== Protein composition of inguinal white adipose tissue from chow-fed male C57BL/6J mice (rows 1–224 of 4722) ==

Inguinal white adipose tissue is the main subcutaneous fat depot of the mouse. It can take on beige, heat-producing features. Whole fat pads were taken from adult male C57BL/6J mice fed a standard chow diet and analysed by label-free data-independent acquisition mass spectrometry. These animals served as lean controls in a study of diet-induced obesity.

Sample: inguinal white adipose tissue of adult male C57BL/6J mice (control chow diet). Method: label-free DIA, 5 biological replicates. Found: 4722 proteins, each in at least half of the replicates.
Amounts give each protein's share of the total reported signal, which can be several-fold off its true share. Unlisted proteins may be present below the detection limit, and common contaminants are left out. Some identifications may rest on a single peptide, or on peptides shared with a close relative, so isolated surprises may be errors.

1. Alb – Albumin [12%]
2. Actg1 – Actin, cytoplasmic 2 [7.4%]
3. Hbb-b1 – Hemoglobin subunit beta-1 [5.9%]
4. Ca3 – Carbonic anhydrase 3 [4.2%]
5. H4c1 – Histone H4 [1.8%]
6. Hba – Hemoglobin subunit alpha [1%]
7. Tf – Serotransferrin [0.99%]
8. Lum – Lumican [0.85%]
9. Serpina3k – Serine protease inhibitor A3K [0.78%]
10. Vim – Vimentin [0.77%]
11. Apoa1 – Apolipoprotein A-I [0.68%]
12. H1-2 – Histone H1.2 [0.68%]
13. Gapdh – Glyceraldehyde-3-phosphate dehydrogenase [0.66%]
14. Col1a2 – Collagen alpha-2(I) chain [0.59%]
15. Serpina1a/Serpina1c – Alpha-1-antitrypsin 1-1 [0.59%]
16. Dcn – Decorin [0.51%]
17. Actg2 – Actin, gamma-enteric smooth muscle [0.51%]
18. Atp5f1a – ATP synthase F(1) complex subunit alpha, mitochondrial [0.5%]
19. Fbn1 – Fibrillin-1 [0.49%]
20. Ppia – Peptidyl-prolyl cis-trans isomerase A [0.44%]
21. Hpx – Hemopexin [0.44%]
22. Cav1 – Caveolin-1 [0.41%]
23. H1-4 – Histone H1.4 [0.41%]
24. Pfn1 – Profilin-1 [0.39%]
25. Eef1a1 – Elongation factor 1-alpha 1 [0.37%]
26. Aldh2 – Aldehyde dehydrogenase, mitochondrial [0.36%]
27. Serpina1d – Alpha-1-antitrypsin 1-4 [0.36%]
28. Ubb/Ubc/Rps27a/… – Polyubiquitin-B [0.35%]
29. Atp5f1b – ATP synthase F(1) complex catalytic subunit beta, mitochondrial [0.34%]
30. Hsp90ab1 – Heat shock protein HSP 90-beta [0.34%]
31. Hspe1 – 10 kDa heat shock protein, mitochondrial [0.34%]
32. Fasn – Fatty acid synthase [0.31%]
33. Hspa8 – Heat shock cognate 71 kDa protein [0.3%]
34. Anxa5 – Annexin A5 [0.3%]
35. Aldoa – Fructose-bisphosphate aldolase A [0.29%]
36. Sod1 – Superoxide dismutase [Cu-Zn] [0.29%]
37. Pzp – Pregnancy zone protein [0.28%]
38. Gpd1 – Glycerol-3-phosphate dehydrogenase [NAD(+)], cytoplasmic [0.28%]
39. Ttr – Transthyretin [0.28%]
40. Mdh1 – Malate dehydrogenase, cytoplasmic [0.27%]
41. Dpt – Dermatopontin [0.27%]
42. Lcp1 – Plastin-2 [0.27%]
43. Cd36 – Platelet glycoprotein 4 [0.26%]
44. Ldha – L-lactate dehydrogenase A chain [0.25%]
45. H2ac4/H2ac6/H2ac7/… – Histone H2A type 1-B [0.25%]
46. Tpm1 – Tropomyosin alpha-1 chain [0.24%]
47. Ces1d – Carboxylesterase 1D [0.24%]
48. Anxa2 – Annexin A2 [0.23%]
49. Hsp90b1 – Endoplasmin [0.23%]
50. Aoc3 – Amine oxidase [copper-containing] 3 [0.23%]
51. Psap – Prosaposin [0.22%]
52. Pdia3 – Protein disulfide-isomerase A3 [0.21%]
53. Mug1 – Murinoglobulin-1 [0.21%]
54. Fabp4 – Fatty acid-binding protein, adipocyte [0.2%]
55. Calr – Calreticulin [0.2%]
56. Prdx1 – Peroxiredoxin-1 [0.19%]
57. Actc1/Acta1 – Actin, alpha cardiac muscle 1 [0.18%]
58. Txn – Thioredoxin [0.18%]
59. Tubb4b – Tubulin beta-4B chain [0.18%]
60. F13a1 – Coagulation factor XIII A chain [0.18%]
61. Etfa – Electron transfer flavoprotein subunit alpha, mitochondrial [0.18%]
62. Eno1 – Alpha-enolase [0.18%]
63. Serpina1b – Alpha-1-antitrypsin 1-2 [0.17%]
64. Gsn – Gelsolin [0.17%]
65. Myl6 – Myosin light polypeptide 6 [0.17%]
66. Pkm – Pyruvate kinase PKM [0.17%]
67. Acsl1 – Long-chain-fatty-acid--CoA ligase 1 [0.17%]
68. Hnrnpa2b1 – Heterogeneous nuclear ribonucleoproteins A2/B1 [0.17%]
69. Kng1 – Kininogen-1 [0.17%]
70. Cavin1 – Caveolae-associated protein 1 [0.17%]
71. Ces1c – Carboxylesterase 1C [0.16%]
72. Col6a2 – Collagen alpha-2(VI) chain [0.15%]
73. Pvalb – Parvalbumin alpha [0.15%]
74. Pc – Pyruvate carboxylase, mitochondrial [0.15%]
75. Etfb – Electron transfer flavoprotein subunit beta [0.14%]
76. Tpi1 – Triosephosphate isomerase [0.14%]
77. Cfl1 – Cofilin-1 [0.14%]
78. Col1a1 – Collagen alpha-1(I) chain [0.14%]
79. Cs – Citrate synthase, mitochondrial [0.14%]
80. Rab1b – Ras-related protein Rab-1B [0.14%]
81. Lmna – Prelamin-A/C [0.14%]
82. Ywhag – 14-3-3 protein gamma [0.14%]
83. Arf5 – ADP-ribosylation factor 5 [0.14%]
84. Arf2 – ADP-ribosylation factor 2 [0.14%]
85. Hspa5 – Endoplasmic reticulum chaperone BiP [0.14%]
86. Idh2 – Isocitrate dehydrogenase [NADP], mitochondrial [0.14%]
87. Plin1 – Perilipin-1 [0.13%]
88. Ywhab – 14-3-3 protein beta/alpha [0.13%]
89. Serpinc1 – Antithrombin-III [0.13%]
90. Cotl1 – Coactosin-like protein [0.13%]
91. Mgll – Monoglyceride lipase [0.13%]
92. Ywhaz – 14-3-3 protein zeta/delta [0.13%]
93. Hspa9 – Stress-70 protein, mitochondrial [0.13%]
94. Prdx6 – Peroxiredoxin-6 [0.13%]
95. Anxa6 – Annexin A6 [0.13%]
96. Lipe – Hormone-sensitive lipase [0.13%]
97. Sncg – Gamma-synuclein [0.12%]
98. Gstz1 – Maleylacetoacetate isomerase [0.12%]
99. Nme1 – Nucleoside diphosphate kinase A [0.12%]
100. Glul – Glutamine synthetase [0.12%]
101. Rap1b – Ras-related protein Rap-1b [0.12%]
102. Atp2a1 – Sarcoplasmic/endoplasmic reticulum calcium ATPase 1 [0.12%]
103. Aco2 – Aconitate hydratase, mitochondrial [0.12%]
104. Mdh2 – Malate dehydrogenase, mitochondrial [0.12%]
105. Col6a1 – Collagen alpha-1(VI) chain [0.11%]
106. Hnrnpa3 – Heterogeneous nuclear ribonucleoprotein A3 [0.11%]
107. Arhgdia – Rho GDP-dissociation inhibitor 1 [0.11%]
108. Cltc – Clathrin heavy chain 1 [0.11%]
109. Idh1 – Isocitrate dehydrogenase [NADP] cytoplasmic [0.11%]
110. Hsd11b1 – 11-beta-hydroxysteroid dehydrogenase 1 [0.11%]
111. Acadm – Medium-chain specific acyl-CoA dehydrogenase, mitochondrial [0.11%]
112. Anp32a – Acidic leucine-rich nuclear phosphoprotein 32 family member A [0.11%]
113. Serpina1e – Alpha-1-antitrypsin 1-5 [0.11%]
114. Tagln2 – Transgelin-2 [0.1%]
115. Apoa4 – Apolipoprotein A-IV [0.1%]
116. Gdi2 – Rab GDP dissociation inhibitor beta [0.1%]
117. Tubb5 – Tubulin beta-5 chain [0.1%]
118. Psme1 – Proteasome activator complex subunit 1 [0.1%]
119. Tkt – Transketolase [0.1%]
120. Me1 – NADP-dependent malic enzyme [0.1%]
121. Acads – Short-chain specific acyl-CoA dehydrogenase, mitochondrial [0.1%]
122. Asb6 – Ankyrin repeat and SOCS box protein 6 [0.1%]
123. Anxa3 – Annexin A3 [0.1%]
124. Eef1d – Elongation factor 1-delta [0.098%]
125. Idh3a – Isocitrate dehydrogenase [NAD] subunit alpha, mitochondrial [0.097%]
126. Gnb2 – Guanine nucleotide-binding protein G(I)/G(S)/G(T) subunit beta-2 [0.097%]
127. Taldo1 – Transaldolase [0.097%]
128. Casq1 – Calsequestrin-1 [0.096%]
129. Ftl1 – Ferritin light chain 1 [0.096%]
130. Acat1 – Acetyl-CoA acetyltransferase, mitochondrial [0.096%]
131. Mpz – Myelin protein P0 [0.096%]
132. Pgam1 – Phosphoglycerate mutase 1 [0.095%]
133. Fkbp1a – Peptidyl-prolyl cis-trans isomerase FKBP1A [0.095%]
134. Selenbp1 – Methanethiol oxidase [0.094%]
135. Rplp2 – Large ribosomal subunit protein P2 [0.094%]
136. Pygb – Glycogen phosphorylase, brain form [0.094%]
137. Actr2 – Actin-related protein 2 [0.094%]
138. Scp2 – Sterol carrier protein 2 [0.093%]
139. Fth1 – Ferritin heavy chain [0.092%]
140. Ehd2 – EH domain-containing protein 2 [0.091%]
141. Pgk1 – Phosphoglycerate kinase 1 [0.091%]
142. Ogn – Mimecan [0.091%]
143. Lgals1 – Galectin-1 [0.091%]
144. Acly – ATP-citrate synthase [0.09%]
145. Sh3bgrl3 – SH3 domain-binding glutamic acid-rich-like protein 3 [0.089%]
146. Inmt – Indolethylamine N-methyltransferase [0.089%]
147. Fga – Fibrinogen alpha chain [0.089%]
148. Col4a2 – Collagen alpha-2(IV) chain [0.088%]
149. Cfd – Complement factor D [0.088%]
150. Hp – Haptoglobin [0.085%]
151. Hint1 – Adenosine 5'-monophosphoramidase HINT1 [0.085%]
152. Decr1 – 2,4-dienoyl-CoA reductase [(3E)-enoyl-CoA-producing], mitochondrial [0.084%]
153. H1-5 – Histone H1.5 [0.083%]
154. Acaca – Acetyl-CoA carboxylase 1 [0.083%]
155. Coro1a – Coronin-1A [0.083%]
156. Agpat2 – 1-acyl-sn-glycerol-3-phosphate acyltransferase beta [0.083%]
157. Rhoa – Transforming protein RhoA [0.082%]
158. Hspd1 – 60 kDa heat shock protein, mitochondrial [0.081%]
159. Atp5f1d – ATP synthase F(1) complex subunit delta, mitochondrial [0.08%]
160. Slc25a1 – Tricarboxylate transport protein, mitochondrial [0.079%]
161. Ppa1 – Inorganic pyrophosphatase [0.079%]
162. Ak2 – Adenylate kinase 2, mitochondrial [0.079%]
163. Actn4 – Alpha-actinin-4 [0.079%]
164. Aldh6a1 – Methylmalonate-semialdehyde/malonate-semialdehyde dehydrogenase [acylating], mitochondrial [0.078%]
165. Nid1 – Nidogen-1 [0.077%]
166. Sptan1 – Spectrin alpha chain, non-erythrocytic 1 [0.077%]
167. Col15a1 – Collagen alpha-1(XV) chain [0.077%]
168. Ywhae – 14-3-3 protein epsilon [0.076%]
169. Prelp – Prolargin [0.076%]
170. Msn – Moesin [0.074%]
171. Myh8 – Myosin-8 [0.074%]
172. Pebp1 – Phosphatidylethanolamine-binding protein 1 [0.074%]
173. Myh9 – Myosin-9 [0.074%]
174. Adipoq – Adiponectin [0.074%]
175. Lama4 – Laminin subunit alpha-4 [0.073%]
176. Pdha1 – Pyruvate dehydrogenase E1 component subunit alpha, somatic form, mitochondrial [0.073%]
177. Capzb – F-actin-capping protein subunit beta [0.072%]
178. Gpx3 – Glutathione peroxidase 3 [0.071%]
179. Dlst – Dihydrolipoyllysine-residue succinyltransferase component of 2-oxoglutarate dehydrogenase complex, mitochondrial [0.071%]
180. Fabp5 – Fatty acid-binding protein 5 [0.071%]
181. Plin4 – Perilipin-4 [0.07%]
182. Ctsd – Cathepsin D [0.07%]
183. Gstm1 – Glutathione S-transferase Mu 1 [0.07%]
184. Lmnb1 – Lamin-B1 [0.07%]
185. Cox5b – Cytochrome c oxidase subunit 5B, mitochondrial [0.069%]
186. Prdx4 – Peroxiredoxin-4 [0.069%]
187. Mbp – Myelin basic protein [0.068%]
188. Aspn – Asporin [0.068%]
189. Wdr1 – WD repeat-containing protein 1 [0.068%]
190. Eef2 – Elongation factor 2 [0.068%]
191. Lamb1 – Laminin subunit beta-1 [0.068%]
192. Phgdh – D-3-phosphoglycerate dehydrogenase [0.068%]
193. Ctsb – Cathepsin B [0.067%]
194. Pdhb – Pyruvate dehydrogenase E1 component subunit beta, mitochondrial [0.067%]
195. Pgd – 6-phosphogluconate dehydrogenase, decarboxylating [0.066%]
196. Srsf1 – Serine/arginine-rich splicing factor 1 [0.066%]
197. Acadl – Long-chain specific acyl-CoA dehydrogenase, mitochondrial [0.065%]
198. Ckb – Creatine kinase B-type [0.065%]
199. Mcam – Cell surface glycoprotein MUC18 [0.064%]
200. Prdx2 – Peroxiredoxin-2 [0.064%]
201. Phb1 – Prohibitin 1 [0.063%]
202. C3 – Complement C3 [0.063%]
203. Ca2 – Carbonic anhydrase 2 [0.063%]
204. Arpc4 – Actin-related protein 2/3 complex subunit 4 [0.063%]
205. H2-D1 – H-2 class I histocompatibility antigen, D-B alpha chain [0.063%]
206. Gpx1 – Glutathione peroxidase 1 [0.062%]
207. Pgm1 – Phosphoglucomutase-1 [0.062%]
208. Ighg1 – Ig gamma-1 chain C region secreted form [0.061%]
209. H2-Ab1 – H-2 class II histocompatibility antigen, A beta chain [0.061%]
210. Capza2 – F-actin-capping protein subunit alpha-2 [0.06%]
211. Cndp2 – Cytosolic non-specific dipeptidase [0.06%]
212. P4hb – Protein disulfide-isomerase [0.059%]
213. Eci1 – Enoyl-CoA delta isomerase 1, mitochondrial [0.058%]
214. Cyb5b – Cytochrome b5 type B [0.058%]
215. Fkbp2 – Peptidyl-prolyl cis-trans isomerase FKBP2 [0.058%]
216. Glud1 – Glutamate dehydrogenase 1, mitochondrial [0.058%]
217. Cavin3 – Caveolae-associated protein 3 [0.058%]
218. Ivd – Isovaleryl-CoA dehydrogenase, mitochondrial [0.058%]
219. Rab6a – Ras-related protein Rab-6A [0.058%]
220. Cyp2e1 – Cytochrome P450 2E1 [0.057%]
221. Sub1 – Activated RNA polymerase II transcriptional coactivator p15 [0.057%]
222. Rab11b – Ras-related protein Rab-11B [0.056%]
223. Hspg2 – Basement membrane-specific heparan sulfate proteoglycan core protein [0.056%]
224. Steap4 – Metalloreductase STEAP4 [0.056%]

Albumin, hemoglobin, serotransferrin and hemopexin rank high, because the fat pad is well vascularised and holds plasma and blood. Carbonic anhydrase 3, glycerol-3-phosphate dehydrogenase, fatty acid synthase and CD36 reflect adipocyte metabolism. Lumican, decorin, dermatopontin, fibrillin-1 and type I collagen come from the extracellular matrix of the stroma.